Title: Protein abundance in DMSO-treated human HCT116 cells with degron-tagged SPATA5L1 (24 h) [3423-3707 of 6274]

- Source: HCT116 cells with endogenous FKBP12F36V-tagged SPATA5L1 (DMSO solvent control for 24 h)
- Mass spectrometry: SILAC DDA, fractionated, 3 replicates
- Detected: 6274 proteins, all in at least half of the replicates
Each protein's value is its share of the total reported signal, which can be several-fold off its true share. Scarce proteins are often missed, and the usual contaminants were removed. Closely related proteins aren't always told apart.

3423. POLR1B (DNA-directed RNA polymerase I subunit RPA2); 22 ppm
3424. ERGIC3 (Endoplasmic reticulum-Golgi intermediate compartment protein 3); 22 ppm
3425. TBC1D9B (TBC1 domain family member 9B); 22 ppm
3426. UBE2V2 (Ubiquitin-conjugating enzyme E2 variant 2); 22 ppm
3427. TPD52L1 (Tumor protein D53); 22 ppm
3428. ZFPL1 (Zinc finger protein-like 1); 22 ppm, detected in 2 of 3
3429. XPO4 (Exportin-4); 22 ppm
3430. MED24 (Mediator of RNA polymerase II transcription subunit 24); 22 ppm
3431. DPM3 (Dolichol-phosphate mannosyltransferase subunit 3); 22 ppm
3432. CTTNBP2NL (CTTNBP2 N-terminal-like protein); 22 ppm
3433. DPH1 (2-(3-amino-3-carboxypropyl)histidine synthase subunit 1); 22 ppm
3434. STX10 (Syntaxin-10); 22 ppm
3435. ACYP1 (Acylphosphatase-1); 22 ppm
3436. DPCD (Protein DPCD); 22 ppm
3437. STXBP3 (Syntaxin-binding protein 3); 22 ppm
3438. PDF (Peptide deformylase, mitochondrial); 22 ppm
3439. PLD2 (Phospholipase D2); 22 ppm
3440. SLC4A2 (Anion exchange protein 2); 22 ppm
3441. AP1G2 (AP-1 complex subunit gamma-like 2); 22 ppm
3442. IFT81 (Intraflagellar transport protein 81 homolog); 22 ppm
3443. RRAS2 (Ras-related protein R-Ras2); 22 ppm
3444. MRPS11 (Small ribosomal subunit protein uS11m); 21 ppm
3445. PURB (Transcriptional regulator protein Pur-beta); 21 ppm
3446. HEATR3 (HEAT repeat-containing protein 3); 21 ppm
3447. BLOC1S2 (Biogenesis of lysosome-related organelles complex 1 subunit 2); 21 ppm
3448. BAZ2A (Bromodomain adjacent to zinc finger domain protein 2A); 21 ppm
3449. ASCC2 (Activating signal cointegrator 1 complex subunit 2); 21 ppm
3450. TNRC6B (Trinucleotide repeat-containing gene 6B protein); 21 ppm
3451. CDK7 (Cyclin-dependent kinase 7); 21 ppm
3452. GCC1 (GRIP and coiled-coil domain-containing protein 1); 21 ppm
3453. NUDT15 (Nucleotide triphosphate diphosphatase NUDT15); 21 ppm
3454. RHEB (GTP-binding protein Rheb); 21 ppm
3455. TIMMDC1 (Complex I assembly factor TIMMDC1, mitochondrial); 21 ppm
3456. RIOK1 (Serine/threonine-protein kinase RIO1); 21 ppm
3457. SLC38A1 (Sodium-coupled neutral amino acid symporter 1); 21 ppm
3458. HID1 (Protein HID1); 21 ppm
3459. NECTIN2 (Nectin-2); 21 ppm
3460. GLB1 (Beta-galactosidase); 21 ppm
3461. MARCHF5 (E3 ubiquitin-protein ligase MARCHF5); 21 ppm
3462. NADK2 (NAD kinase 2, mitochondrial); 21 ppm
3463. SLC35F2 (Solute carrier family 35 member F2); 21 ppm
3464. VARS2 (Valine--tRNA ligase, mitochondrial); 21 ppm
3465. PATJ (InaD-like protein); 21 ppm
3466. MAGT1 (Dolichyl-diphosphooligosaccharide--protein glycosyltransferase subunit MAGT1); 21 ppm
3467. ECE1 (Endothelin-converting enzyme 1); 21 ppm
3468. GINS4 (DNA replication complex GINS protein SLD5); 21 ppm
3469. OXA1L (Mitochondrial inner membrane protein OXA1L); 21 ppm
3470. SLU7 (Pre-mRNA-splicing factor SLU7); 21 ppm
3471. DCTD (Deoxycytidylate deaminase); 21 ppm
3472. NDUFB11 (NADH dehydrogenase [ubiquinone] 1 beta subcomplex subunit 11, mitochondrial); 21 ppm
3473. PHF23 (PHD finger protein 23); 21 ppm
3474. STX6 (Syntaxin-6); 21 ppm
3475. AVEN (Cell death regulator Aven); 21 ppm
3476. FANCD2 (Fanconi anemia group D2 protein); 21 ppm
3477. RPLP1 (Large ribosomal subunit protein P1); 21 ppm, detected in 2 of 3
3478. UBE2Q1 (Ubiquitin-conjugating enzyme E2 Q1); 21 ppm
3479. STRBP (Spermatid perinuclear RNA-binding protein); 21 ppm
3480. ZNF148 (Zinc finger protein 148); 21 ppm
3481. MRPS12 (Small ribosomal subunit protein uS12m); 21 ppm
3482. SIRT1 (NAD-dependent protein deacetylase sirtuin-1); 21 ppm
3483. SLC6A8 (Sodium- and chloride-dependent creatine transporter 1); 21 ppm
3484. NDUFB1 (NADH dehydrogenase [ubiquinone] 1 beta subcomplex subunit 1); 21 ppm
3485. EXOC2 (Exocyst complex component 2); 21 ppm
3486. ENPP4 (Bis(5'-adenosyl)-triphosphatase ENPP4); 21 ppm
3487. DAXX (Death domain-associated protein 6); 21 ppm
3488. MICAL2 ([F-actin]-monooxygenase MICAL2); 21 ppm
3489. TAPBP (Tapasin); 21 ppm, detected in 2 of 3
3490. CDC34 (Ubiquitin-conjugating enzyme E2 R1); 21 ppm
3491. RNF213 (E3 ubiquitin-protein ligase RNF213); 21 ppm, detected in 2 of 3
3492. GPT2 (Alanine aminotransferase 2); 21 ppm
3493. PALD1 (Paladin); 21 ppm
3494. RRP36 (Ribosomal RNA processing protein 36 homolog); 21 ppm
3495. UHRF2 (E3 ubiquitin-protein ligase UHRF2); 21 ppm
3496. BRCC3 (Lys-63-specific deubiquitinase BRCC36); 21 ppm
3497. USP48 (Ubiquitin carboxyl-terminal hydrolase 48); 21 ppm
3498. EPN1 (Epsin-1); 21 ppm, detected in 2 of 3
3499. MROH1 (Maestro heat-like repeat-containing protein family member 1); 21 ppm
3500. KLF5 (Krueppel-like factor 5); 20 ppm
3501. MMAB (Corrinoid adenosyltransferase MMAB); 20 ppm
3502. GAN (Gigaxonin); 20 ppm
3503. OTUD4 (OTU domain-containing protein 4); 20 ppm
3504. INTS9 (Integrator complex subunit 9); 20 ppm
3505. EP400 (E1A-binding protein p400); 20 ppm
3506. NCSTN (Nicastrin); 20 ppm
3507. ZNF593 (Zinc finger protein 593); 20 ppm
3508. MECP2 (Methyl-CpG-binding protein 2); 20 ppm
3509. GLYR1 (Cytokine-like nuclear factor N-PAC); 20 ppm
3510. ZBTB7A (Zinc finger and BTB domain-containing protein 7A); 20 ppm
3511. NSMCE2 (E3 SUMO-protein ligase NSE2); 20 ppm
3512. FRYL (Protein furry homolog-like); 20 ppm
3513. EIF4ENIF1 (Eukaryotic translation initiation factor 4E transporter); 20 ppm
3514. CNOT2 (CCR4-NOT transcription complex subunit 2); 20 ppm
3515. KHDC4 (KH homology domain-containing protein 4); 20 ppm
3516. INTS3 (Integrator complex subunit 3); 20 ppm
3517. ZBTB21 (Zinc finger and BTB domain-containing protein 21); 20 ppm
3518. MSTO1 (Protein misato homolog 1); 20 ppm
3519. MAEA (E3 ubiquitin-protein transferase MAEA); 20 ppm
3520. PIK3R4 (Phosphoinositide 3-kinase regulatory subunit 4); 20 ppm
3521. MTIF2 (Translation initiation factor IF-2, mitochondrial); 20 ppm
3522. VPS25 (Vacuolar protein-sorting-associated protein 25); 20 ppm
3523. C1orf52 (UPF0690 protein C1orf52); 20 ppm
3524. NFYA (Nuclear transcription factor Y subunit alpha); 20 ppm
3525. PTGR2 (Prostaglandin reductase 2); 20 ppm
3526. FSAF1 (40S small subunit processome assembly factor 1); 20 ppm
3527. APPL1 (DCC-interacting protein 13-alpha); 20 ppm
3528. UQCR10 (Cytochrome b-c1 complex subunit 9); 20 ppm
3529. SGSH (N-sulphoglucosamine sulphohydrolase); 20 ppm
3530. AARS2 (Alanine--tRNA ligase, mitochondrial); 20 ppm
3531. MPHOSPH8 (M-phase phosphoprotein 8); 20 ppm
3532. TRIM65 (E3 ubiquitin-protein ligase TRIM65); 20 ppm
3533. ARHGEF18 (Rho guanine nucleotide exchange factor 18); 20 ppm
3534. METTL16 (RNA N(6)-adenosine-methyltransferase METTL16); 20 ppm
3535. EEF2K (Eukaryotic elongation factor 2 kinase); 20 ppm, detected in 2 of 3
3536. CCNB1 (G2/mitotic-specific cyclin-B1); 20 ppm
3537. ABLIM1 (Actin-binding LIM protein 1); 20 ppm
3538. NAF1 (H/ACA ribonucleoprotein complex non-core subunit NAF1); 20 ppm
3539. PPP1R18 (Phostensin); 20 ppm
3540. ELMO2 (Engulfment and cell motility protein 2); 20 ppm
3541. TBK1 (Serine/threonine-protein kinase TBK1); 20 ppm
3542. EHMT1 (Histone-lysine N-methyltransferase EHMT1); 20 ppm
3543. ACTC1/ACTA1 (Actin, alpha cardiac muscle 1); 20 ppm
3544. TRIM2 (Tripartite motif-containing protein 2); 20 ppm
3545. KIAA1143 (Uncharacterized protein KIAA1143); 20 ppm
3546. ARL1 (ADP-ribosylation factor-like protein 1); 20 ppm
3547. ITGA5 (Integrin alpha-5); 20 ppm
3548. CBR4 (3-oxoacyl-[acyl-carrier-protein] reductase); 20 ppm
3549. EZH2 (Histone-lysine N-methyltransferase EZH2); 20 ppm
3550. EIF1AD (Probable RNA-binding protein EIF1AD); 20 ppm
3551. CDK5 (Cyclin-dependent kinase 5); 20 ppm
3552. CCNK (Cyclin-K); 20 ppm
3553. TAF10 (Transcription initiation factor TFIID subunit 10); 20 ppm
3554. BTF3L4 (Transcription factor BTF3 homolog 4); 20 ppm
3555. SZRD1 (SUZ RNA-binding domain-containing); 20 ppm
3556. CHMP2A (Charged multivesicular body protein 2a); 20 ppm
3557. TACC3 (Transforming acidic coiled-coil-containing protein 3); 20 ppm
3558. GHITM (Growth hormone-inducible transmembrane protein); 20 ppm
3559. HDDC3 (Guanosine-3',5'-bis(diphosphate) 3'-pyrophosphohydrolase MESH1); 20 ppm
3560. SAR1B (Small COPII coat GTPase SAR1B); 19 ppm
3561. LDLR (Low-density lipoprotein receptor); 19 ppm
3562. PACS1 (Phosphofurin acidic cluster sorting protein 1); 19 ppm
3563. MON2 (Protein MON2 homolog); 19 ppm
3564. ANLN (Anillin); 19 ppm
3565. MALT1 (Mucosa-associated lymphoid tissue lymphoma translocation protein 1); 19 ppm
3566. GOLM2 (Protein GOLM2); 19 ppm
3567. MRPL10 (Large ribosomal subunit protein uL10m); 19 ppm, detected in 2 of 3
3568. TMSB15B/TMSB15A (Thymosin beta-15B); 19 ppm
3569. GPX1 (Glutathione peroxidase 1); 19 ppm
3570. METTL1 (tRNA (guanine-N(7)-)-methyltransferase); 19 ppm
3571. LAMTOR3 (Ragulator complex protein LAMTOR3); 19 ppm
3572. CDIPT (CDP-diacylglycerol--inositol 3-phosphatidyltransferase); 19 ppm
3573. AFG2B (ATPase family gene 2 protein homolog B); 19 ppm, detected in 2 of 3
3574. DHX57 (Putative ATP-dependent RNA helicase DHX57); 19 ppm
3575. GRPEL2 (GrpE protein homolog 2, mitochondrial); 19 ppm
3576. RIPK1 (Receptor-interacting serine/threonine-protein kinase 1); 19 ppm
3577. KMT2A (Histone-lysine N-methyltransferase 2A); 19 ppm
3578. DNAJC5 (DnaJ homolog subfamily C member 5); 19 ppm
3579. MBD2 (Methyl-CpG-binding domain protein 2); 19 ppm
3580. PTRH1 (Peptidyl-tRNA hydrolase); 19 ppm
3581. GPN1 (GPN-loop GTPase 1); 19 ppm
3582. INTS13 (Integrator complex subunit 13); 19 ppm
3583. MRE11 (Double-strand break repair protein MRE11); 19 ppm
3584. ACSF2 (Medium-chain acyl-CoA ligase ACSF2, mitochondrial); 19 ppm
3585. UFC1 (Ubiquitin-fold modifier-conjugating enzyme 1); 19 ppm
3586. FAM177A1 (Protein FAM177A1); 19 ppm
3587. UBR2 (E3 ubiquitin-protein ligase UBR2); 19 ppm
3588. RABGGTA (Geranylgeranyl transferase type-2 subunit alpha); 19 ppm
3589. MALSU1 (Mitochondrial assembly of ribosomal large subunit protein 1); 19 ppm
3590. PPP3R1 (Calcineurin subunit B type 1); 19 ppm
3591. ARHGAP4 (Rho GTPase-activating protein 4); 19 ppm
3592. SMC6 (Structural maintenance of chromosomes protein 6); 19 ppm
3593. INIP (SOSS complex subunit C); 19 ppm
3594. TM9SF3 (Transmembrane 9 superfamily member 3); 19 ppm
3595. THNSL1 (Threonine synthase-like 1); 19 ppm
3596. PHKA1 (Phosphorylase b kinase regulatory subunit alpha, skeletal muscle isoform); 19 ppm
3597. SRCAP (Helicase SRCAP); 19 ppm
3598. SPECC1 (Cytospin-B); 19 ppm
3599. PYCR3 (Pyrroline-5-carboxylate reductase 3); 19 ppm
3600. MLF2 (Myeloid leukemia factor 2); 19 ppm
3601. SPINT1 (Kunitz-type protease inhibitor 1); 19 ppm
3602. ANKZF1 (tRNA endonuclease ANKZF1); 19 ppm
3603. SNIP1 (Smad nuclear-interacting protein 1); 19 ppm
3604. GTF3C2 (General transcription factor 3C polypeptide 2); 19 ppm
3605. UBE2A (Ubiquitin-conjugating enzyme E2 A); 19 ppm
3606. MYL1/MYL3 (Myosin light chain 1/3, skeletal muscle isoform); 19 ppm
3607. EBP (3-beta-hydroxysteroid-Delta(8),Delta(7)-isomerase); 19 ppm
3608. SNX4 (Sorting nexin-4); 19 ppm
3609. ITCH (E3 ubiquitin-protein ligase Itchy homolog); 19 ppm
3610. TLK2 (Serine/threonine-protein kinase tousled-like 2); 19 ppm
3611. PIP5K1A (Phosphatidylinositol 4-phosphate 5-kinase type-1 alpha); 19 ppm
3612. IER3IP1 (Immediate early response 3-interacting protein 1); 19 ppm
3613. FAM169A (Soluble lamin-associated protein of 75 kDa); 19 ppm
3614. DDX50 (ATP-dependent RNA helicase DDX50); 19 ppm
3615. HIRIP3 (HIRA-interacting protein 3); 19 ppm
3616. MCM3AP (Germinal-center associated nuclear protein); 19 ppm
3617. CCDC134 (Coiled-coil domain-containing protein 134); 19 ppm
3618. NT5E (5'-nucleotidase); 19 ppm
3619. METTL14 (N(6)-adenosine-methyltransferase non-catalytic subunit METTL14); 19 ppm
3620. VAMP7 (Vesicle-associated membrane protein 7); 19 ppm
3621. PCNT (Pericentrin); 19 ppm
3622. MRPS10 (Small ribosomal subunit protein uS10m); 19 ppm
3623. PHACTR4 (Phosphatase and actin regulator 4); 19 ppm
3624. MRPS24 (Small ribosomal subunit protein uS3m); 19 ppm
3625. NOL9 (Polynucleotide 5'-hydroxyl-kinase NOL9); 19 ppm
3626. PITHD1 (PITH domain-containing protein 1); 19 ppm
3627. ENDOG (Endonuclease G, mitochondrial); 18 ppm
3628. WBP2 (WW domain-binding protein 2); 18 ppm
3629. NOTCH2 (Neurogenic locus notch homolog protein 2); 18 ppm
3630. ARHGAP35 (Rho GTPase-activating protein 35); 18 ppm
3631. UAP1 (UDP-N-acetylhexosamine pyrophosphorylase); 18 ppm
3632. RAD18 (E3 ubiquitin-protein ligase RAD18); 18 ppm
3633. EXD2 (Exonuclease 3'-5' domain-containing protein 2); 18 ppm
3634. RNASEH2C (Ribonuclease H2 subunit C); 18 ppm
3635. MRPL21 (Large ribosomal subunit protein bL21m); 18 ppm
3636. RPP38 (Ribonuclease P protein subunit p38); 18 ppm
3637. RINT1 (RAD50-interacting protein 1); 18 ppm
3638. EFNB1 (Ephrin-B1); 18 ppm
3639. HOOK2 (Protein Hook homolog 2); 18 ppm
3640. MINPP1 (Multiple inositol polyphosphate phosphatase 1); 18 ppm
3641. ERMP1 (Endoplasmic reticulum metallopeptidase 1); 18 ppm
3642. GNAI1 (Guanine nucleotide-binding protein G(i) subunit alpha-1); 18 ppm
3643. RPAP1 (RNA polymerase II-associated protein 1); 18 ppm
3644. RFK (Riboflavin kinase); 18 ppm
3645. SMARCA1 (SWI/SNF-related matrix-associated actin-dependent regulator of chromatin subfamily A member 1); 18 ppm
3646. MICA (MHC class I polypeptide-related sequence A); 18 ppm
3647. C5orf22 (UPF0489 protein C5orf22); 18 ppm
3648. ATAD2 (ATPase family AAA domain-containing protein 2); 18 ppm
3649. ZMAT2 (Zinc finger matrin-type protein 2); 18 ppm
3650. RAC3 (Ras-related C3 botulinum toxin substrate 3); 18 ppm
3651. TMUB1 (Transmembrane and ubiquitin-like domain-containing protein 1); 18 ppm
3652. SAMD9 (Sterile alpha motif domain-containing protein 9); 18 ppm, detected in 2 of 3
3653. SRFBP1 (Serum response factor-binding protein 1); 18 ppm
3654. PHIP (PH-interacting protein); 18 ppm
3655. GLE1 (mRNA export factor GLE1); 18 ppm
3656. IREB2 (Iron-responsive element-binding protein 2); 18 ppm
3657. CAMSAP1 (Calmodulin-regulated spectrin-associated protein 1); 18 ppm
3658. PROCR (Endothelial protein C receptor); 18 ppm
3659. ARAP1 (Arf-GAP with Rho-GAP domain, ANK repeat and PH domain-containing protein 1); 18 ppm
3660. PPM1B (Protein phosphatase 1B); 18 ppm
3661. FADD (FAS-associated death domain protein); 18 ppm
3662. RABGGTB (Geranylgeranyl transferase type-2 subunit beta); 18 ppm, detected in 2 of 3
3663. MED14 (Mediator of RNA polymerase II transcription subunit 14); 18 ppm
3664. DNAJB4 (DnaJ homolog subfamily B member 4); 18 ppm
3665. MET (Hepatocyte growth factor receptor); 18 ppm
3666. ZRANB2 (Zinc finger Ran-binding domain-containing protein 2); 18 ppm
3667. SMAD4 (Mothers against decapentaplegic homolog 4); 18 ppm, detected in 2 of 3
3668. SDC1 (Syndecan-1); 18 ppm
3669. RALBP1 (RalA-binding protein 1); 18 ppm
3670. APTX (Aprataxin); 18 ppm
3671. SEL1L (Protein sel-1 homolog 1); 18 ppm
3672. ARVCF (Splicing regulator ARVCF); 18 ppm
3673. CARD19 (Caspase recruitment domain-containing protein 19); 18 ppm
3674. TRMT6 (tRNA (adenine(58)-N(1))-methyltransferase non-catalytic subunit TRM6); 18 ppm
3675. TRIM26 (Tripartite motif-containing protein 26); 18 ppm
3676. PCF11 (Pre-mRNA cleavage complex 2 protein Pcf11); 18 ppm
3677. HEXA (Beta-hexosaminidase subunit alpha); 18 ppm
3678. DMAP1 (DNA methyltransferase 1-associated protein 1); 18 ppm
3679. MTO1 (5-taurinomethyluridine-[tRNA] synthase subunit MTO1, mitochondrial); 18 ppm
3680. UBE2R2 (Ubiquitin-conjugating enzyme E2 R2); 18 ppm
3681. CTPS2 (CTP synthase 2); 18 ppm
3682. DNAJB14 (DnaJ homolog subfamily B member 14); 18 ppm
3683. UBR1 (E3 ubiquitin-protein ligase UBR1); 18 ppm
3684. MICB (MHC class I polypeptide-related sequence B); 18 ppm, detected in 2 of 3
3685. NFIC (Nuclear factor 1 C-type); 18 ppm
3686. EI24 (Etoposide-induced protein 2.4 homolog); 18 ppm
3687. STX8 (Syntaxin-8); 18 ppm
3688. ADAM17 (Disintegrin and metalloproteinase domain-containing protein 17); 18 ppm
3689. MYO5A (Unconventional myosin-Va); 18 ppm
3690. KIF22 (Kinesin-like protein KIF22); 18 ppm
3691. ZNF787 (Zinc finger protein 787); 18 ppm
3692. CASKIN2 (Caskin-2); 18 ppm
3693. FLOT1 (Flotillin-1); 18 ppm
3694. MELTF (Melanotransferrin); 18 ppm
3695. TRAFD1 (TRAF-type zinc finger domain-containing protein 1); 18 ppm
3696. RAB11FIP5 (Rab11 family-interacting protein 5); 18 ppm
3697. ARFGAP3 (ADP-ribosylation factor GTPase-activating protein 3); 18 ppm
3698. CCDC71 (Coiled-coil domain-containing protein 71); 18 ppm, detected in 2 of 3
3699. FCF1 (rRNA-processing protein FCF1 homolog); 18 ppm
3700. SNX15 (Sorting nexin-15); 18 ppm
3701. ATP2B4 (Plasma membrane calcium-transporting ATPase 4); 18 ppm
3702. RAB23 (Ras-related protein Rab-23); 18 ppm
3703. ANKMY2 (Ankyrin repeat and MYND domain-containing protein 2); 18 ppm
3704. GLA (Alpha-galactosidase A); 18 ppm
3705. PI4KA (Phosphatidylinositol 4-kinase alpha); 18 ppm
3706. ZNF24 (Zinc finger protein 24); 17 ppm
3707. MLST8 (Target of rapamycin complex subunit LST8); 17 ppm